== Gna11 (Guanine nucleotide-binding protein subunit alpha-11) in Mus musculus (entries 1 to 186 of 373) ==

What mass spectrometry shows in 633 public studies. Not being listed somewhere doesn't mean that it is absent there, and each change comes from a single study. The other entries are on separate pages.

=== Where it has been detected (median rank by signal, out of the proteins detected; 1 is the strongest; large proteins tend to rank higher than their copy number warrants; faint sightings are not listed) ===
- kidney glomerulus [rank 210 of 8800 (1 study)]
- small intestine epithelium [rank 200 of 4200 (2 studies, 180 to 230)]
- ileum [rank 260 of 6100 (1 study)]
- intestinal epithelial cells [rank 420 of 7300 (1 study)]
- gonadal white adipocytes [rank 500 of 7600 (1 study)]
- hippocampal neurons [rank 510 of 8000 (1 study)]
- proximal colon [rank 450 of 5900 (1 study)]
- tenocytes [rank 480 of 6200 (1 study)]
- glomerular endothelial cells [rank 390 of 4000 (1 study)]
- small intestine [rank 480 of 6000 (2 studies, 450 to 500)]
- mesangial cells [rank 430 of 3500 (1 study)]
- distal colon [rank 570 of 6000 (1 study)]
- jejunum [rank 530 of 4500 (4 studies, 480 to 920)]
- liver endothelial cells [rank 510 of 4100 (1 study)]
- thoracic aorta [rank 710 of 7900 (1 study)]
- ventral tegmental area [rank 450 of 3200 (1 study)]
- adipose tissue [rank 660 of 6500 (1 study)]
- gonadal adipose tissue [rank 660 of 6400 (1 study)]
- dentate gyrus [rank 520 of 3800 (2 studies, 400 to 640)]
- superior mesenteric artery [rank 430 of 2400 (1 study)]
- intestinal villus [rank 280 of 1000 (1 study)]
- large intestine [rank 750 of 7300 (1 study)]
- intestine [rank 680 of 6000 (4 studies, 660 to 1300)]
- aortic root [rank 440 of 2400 (1 study)]
- primary neurons [rank 650 of 5000 (2 studies, 610 to 680)]
- mini-oocytes [rank 730 of 6000 (1 study)]
- glomeruli [rank 940 of 9700 (1 study)]
- cerebral microvessels [rank 470 of 2300 (1 study)]
- liver sinusoidal endothelial cells [rank 800 of 6500 (1 study)]
- subcutaneous white adipose tissue [rank 790 of 6100 (3 studies, 730 to 1000)]
- brain endothelial cells [rank 670 of 4300 (5 studies, 220 to 1100)]
- intestinal smooth muscle [rank 320 of 960 (1 study)]
- C2C12 cells [rank 820 of 6100 (2 studies, 640 to 1000)]
- frontal cortex [rank 680 of 4200 (3 studies, 570 to 1200)]
- neuroblastoma tumor [rank 960 of 8200 (2 studies, 680 to 1200)]
- circle of Willis [rank 670 of 4000 (1 study)]
- neural retina [rank 890 of 6200 (2 studies, 750 to 1000)]
- corpus callosum [rank 800 of 5100 (2 studies, 390 to 1200)]
- lymph node fibroblastic reticular cells [rank 600 of 2800 (1 study)]
- suprachiasmatic nucleus [rank 440 of 1500 (1 study)]
- mixed forebrain culture [rank 680 of 3300 (1 study)]
- glomerulus [rank 820 of 4200 (5 studies, 270 to 1900)]
- epididymal white adipose tissue [rank 880 of 4800 (5 studies, 440 to 1300)]
- stomach [rank 1100 of 7700 (3 studies, 870 to 1200)]
- cortical neurons [rank 890 of 4900 (9 studies, middle half 530 to 1500)]
- podocytes [rank 940 of 5500 (2 studies, 530 to 1400)]
- aorta [rank 840 of 4400 (3 studies, 780 to 1500)]
- gastric epithelial cells [rank 840 of 4400 (1 study)]
- forebrain [rank 880 of 4700 (2 studies, 690 to 1100)]
- hippocampus [rank 820 of 4100 (46 studies, middle half 550 to 1100)]
- intestinal organoids [rank 870 of 4600 (3 studies, 730 to 1100)]
- subcutaneous adipose tissue [rank 1000 of 6200 (2 studies, 650 to 1400)]
- neural stem cells [rank 1100 of 6500 (2 studies, 780 to 1300)]
- lung [rank 950 of 5000 (21 studies, middle half 550 to 1500)]
- Neuro-2a cells [rank 1100 of 6900 (3 studies, 1100 to 1400)]
- cecum [rank 880 of 4200 (1 study)]
- visceral adipose tissue [rank 1100 of 6300 (2 studies, 770 to 1400)]
- GT1-7 cells [rank 840 of 3700 (1 study)]
- pancreatic cancer cells [rank 1200 of 7100 (1 study)]
- fibroblasts [rank 1100 of 6400 (2 studies, 650 to 1600)]
- ovary [rank 1200 of 6900 (2 studies, 970 to 1400)]
- brain [rank 940 of 4400 (43 studies, middle half 700 to 1300)]
- cerebral cortex [rank 990 of 4800 (14 studies, middle half 870 to 1400)]
- bEnd.3 cells [rank 1100 of 5300 (2 studies, 790 to 1300)]
- sciatic nerve [rank 930 of 3900 (4 studies, 740 to 1100)]
- embryonic cerebral cortex [rank 1200 of 6200 (2 studies, 1100 to 1200)]
- striatum [rank 1100 of 5100 (9 studies, middle half 730 to 1200)]
- pancreatic cancer organoids [rank 1100 of 5100 (1 study)]
- hypothalamus [rank 960 of 3900 (7 studies, 580 to 1400)]
- brainstem [rank 1100 of 5000 (2 studies, 880 to 1300)]
- skin fibroblasts [rank 1200 of 5400 (1 study)]
- left atrium [rank 1200 of 5300 (2 studies, 680 to 1600)]
- colon [rank 940 of 3400 (11 studies, middle half 830 to 1000)]
- spinal cord [rank 920 of 3300 (5 studies, 640 to 1200)]
- astrocytes [rank 1300 of 6800 (2 studies, 950 to 1700)]
- right atrium [rank 1200 of 5500 (2 studies, 720 to 1700)]
- cortico-hippocampal neurons [rank 1000 of 3800 (1 study)]
- skeletal muscle endothelial cells [rank 470 of 810 (1 study)]
- nucleus pulposus [rank 1100 of 4300 (1 study)]
- Hepa 1-6 cells [rank 1300 of 6100 (2 studies)]
- cortex [rank 980 of 3400 (4 studies, 230 to 1100)]
- pericytes [rank 1200 of 5000 (1 study)]
- brown adipose tissue [rank 1000 of 3800 (10 studies, middle half 660 to 1400)]
- blastocyst [rank 1100 of 4400 (3 studies, 1000 to 1700)]
- muscle stem cells [rank 1300 of 5900 (2 studies, 610 to 2000)]
- full-grown oocytes [rank 980 of 3200 (2 studies, 610 to 1400)]
- feces (microbial community with Mus musculus) [rank 480 of 750 (1 study)]
- nucleus accumbens [rank 720 of 1700 (4 studies, 260 to 930)]
- kidney [rank 1200 of 4800 (28 studies, middle half 870 to 1700)]
- right ventricle [rank 1200 of 4900 (3 studies, 900 to 2200)]
- medial prefrontal cortex [rank 870 of 2400 (1 study)]
- dorsal root ganglion [rank 1400 of 6600 (2 studies, 1300 to 1600)]
- prefrontal cortex [rank 1300 of 5600 (4 studies, 540 to 2100)]
- calvarial osteoblasts [rank 1200 of 4800 (1 study)]
- dentate gyrus granule cell layer [rank 1100 of 3700 (1 study)]
- kidney tubules [rank 1400 of 6100 (2 studies, 1100 to 1700)]
- cortical thymic epithelial cells [rank 980 of 2900 (1 study)]
- embryonic fibroblasts [rank 1300 of 5000 (25 studies, middle half 950 to 1700)]
- left ventricle [rank 1300 of 4800 (5 studies, 1100 to 3200)]
- spinal cord stem cell cultures [rank 1300 of 4900 (1 study)]
- C2C12 myotubes [rank 1200 of 3800 (3 studies, 1100 to 1600)]
- lung tumor [rank 1300 of 5000 (2 studies, 1100 to 1600)]
- alveolar type 2 cells [rank 1200 of 3700 (1 study)]
- pancreatic islets [rank 1500 of 5900 (5 studies, 1300 to 1700)]
- olfactory bulb [rank 1200 of 3600 (3 studies, 1100 to 1900)]
- MIN6 cells [rank 1800 of 8300 (1 study)]
- intestinal crypt (Paneth cell-enriched) [rank 620 of 1000 (1 study)]
- cerebellum [rank 1200 of 3600 (11 studies, middle half 840 to 1400)]
- colon (Mus musculus with Citrobacter rodentium) [rank 1400 of 4700 (1 study)]
- lung endothelial cells [rank 600 of 900 (1 study)]
- colon enterocytes [rank 780 of 1500 (1 study)]
- cortical neurons (Mus musculus with West Nile virus) [rank 1400 of 4800 (1 study)]
- colon absorptive progenitor cells [rank 820 of 1600 (1 study)]
- midbrain [rank 1400 of 5100 (1 study)]
- cultured hippocampal neurons [rank 1400 of 4400 (1 study)]
- hippocampal CA pyramidal cell layer [rank 1300 of 3800 (1 study)]
- tibialis anterior muscle [rank 1100 of 3000 (1 study)]
- lung fibroblasts [rank 1700 of 7100 (1 study)]
- hepatoma cells [rank 1900 of 8600 (1 study)]
- hippocampal slice culture [rank 870 of 1800 (1 study)]
- late 2-cell embryo [rank 1500 of 5200 (2 studies, 1400 to 1600)]
- colon epithelium (Mus musculus with Citrobacter rodentium) [rank 1700 of 6300 (1 study)]
- pulmonary artery smooth muscle cells [rank 990 of 2200 (1 study)]
- MII oocytes [rank 1500 of 5200 (2 studies)]
- cortical cultures [rank 1400 of 4200 (1 study)]
- cardiac outflow tract [rank 1700 of 6200 (1 study)]
- LM3 cells [rank 1600 of 5800 (1 study)]
- peripheral nerve [rank 1200 of 2900 (1 study)]
- kidney (Mus musculus with Mouse kidney parvovirus) [rank 980 of 2100 (1 study)]
- cornea [rank 720 of 1100 (1 study)]
- trachea [rank 740 of 1100 (1 study)]
- somites [rank 1900 of 7500 (1 study)]
- spermatocytes [rank 1900 of 7000 (1 study)]
- cortical cultures (Mus musculus with Human alphaherpesvirus 1) [rank 1400 of 4100 (1 study)]
- cortical astrocytes [rank 1800 of 6500 (1 study)]
- reprogrammed hepatocytes [rank 1400 of 3800 (1 study)]
- NIH-3T3 cells [rank 1600 of 5300 (6 studies, 1200 to 3900)]
- intestinal crypts [rank 1400 of 3800 (2 studies, 280 to 2500)]
- retina [rank 1500 of 4500 (10 studies, middle half 1100 to 1800)]
- neocortex [rank 1600 of 5100 (1 study)]
- thalamus [rank 2100 of 8800 (1 study)]
- thymus [rank 2000 of 7900 (2 studies, 1700 to 2300)]
- NCU10K cells [rank 1400 of 3600 (1 study)]
- primary myoblasts [rank 1600 of 5000 (2 studies, 1500 to 1800)]
- B16 cells [rank 1700 of 5600 (1 study)]
- cardiomyocytes [rank 1800 of 5800 (2 studies, 1300 to 2200)]
- late 1-cell embryo [rank 1700 of 5200 (2 studies, 1500 to 1900)]
- colonic mucus [rank 920 of 1500 (1 study)]
- rectus femoris muscle [rank 1200 of 2700 (1 study)]
- tendon [rank 1300 of 3000 (2 studies, 1000 to 1600)]
- mIMCD-3 cells [rank 1700 of 5100 (2 studies, 1100 to 2300)]
- 3T3-L1 adipocytes [rank 1300 of 3000 (1 study)]
- testis [rank 1900 of 5900 (7 studies, 1500 to 3000)]
- anterior presomitic mesoderm [rank 2100 of 7500 (1 study)]
- forebrain excitatory neurons [rank 1700 of 4700 (1 study)]
- caudate putamen [rank 930 of 1500 (1 study)]
- embryonic stem cells [rank 1700 of 5000 (21 studies, middle half 1300 to 2200)]
- hepatocytes [rank 1700 of 4900 (4 studies, 860 to 3200)]
- saliva [rank 1100 of 2200 (1 study)]
- small cell lung cancer cells [rank 1800 of 5700 (1 study)]
- motor cortex [rank 1100 of 2100 (1 study)]
- liver [rank 1800 of 5200 (73 studies, middle half 1500 to 2000)]
- liver-recruited macrophages [rank 1700 of 4600 (1 study)]
- Paneth cells [rank 1700 of 4600 (1 study)]
- colon crypt stem cells [rank 990 of 1600 (1 study)]
- head [rank 1900 of 5800 (1 study)]
- embryo [rank 1800 of 5400 (2 studies, 1800 to 1900)]
- pluripotent stem cells [rank 2100 of 7000 (1 study)]
- Paneth cells (Mus musculus with Salmonella enterica) [rank 1700 of 4600 (1 study)]
- colon epithelial cells [rank 1700 of 4700 (5 studies, 490 to 2000)]
- posterior presomitic mesoderm [rank 2200 of 7400 (1 study)]
- ventral mesencephalon [rank 990 of 1500 (1 study)]
- hippocampal graft (Homo sapiens with Mus musculus) [rank 2300 of 7600 (1 study)]
- forepaw [rank 1500 of 3500 (1 study)]
- medial forebrain bundle [rank 1000 of 1500 (1 study)]
- pancreas [rank 2200 of 7000 (3 studies, 1700 to 2500)]
- oocytes [rank 1600 of 3700 (3 studies, 1200 to 1800)]
- morula [rank 1700 of 4300 (2 studies, 1500 to 2000)]
- KP-1 cells [rank 1600 of 3600 (1 study)]
- tail tendon [rank 1300 of 2300 (1 study)]
- heart [rank 1800 of 4400 (23 studies, middle half 1400 to 2100)]
- muscle-tendon junction [rank 1600 of 3400 (1 study)]
- pancreatic epithelial cells [rank 2000 of 5400 (1 study)]
- diaphragm [rank 2200 of 6100 (1 study)]
- oocytes and preimplantation embryos [rank 1400 of 2600 (1 study)]
- sperm [rank 1800 of 4200 (3 studies, 640 to 2400)]